**AAA domain-containing protein (PADG_02636) in Paracoccidioides brasiliensis [C1G631]**

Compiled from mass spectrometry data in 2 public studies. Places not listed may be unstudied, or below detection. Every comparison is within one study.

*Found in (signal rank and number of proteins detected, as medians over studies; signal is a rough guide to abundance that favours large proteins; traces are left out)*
- yeast cells: #370 of 1200 (1 study)
- cultured cells: #560 of 1800 (1 study)

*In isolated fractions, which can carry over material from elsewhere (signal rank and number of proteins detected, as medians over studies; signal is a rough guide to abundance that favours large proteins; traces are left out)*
- cultured cells, extracellular vesicles: #160 of 660 (1 study)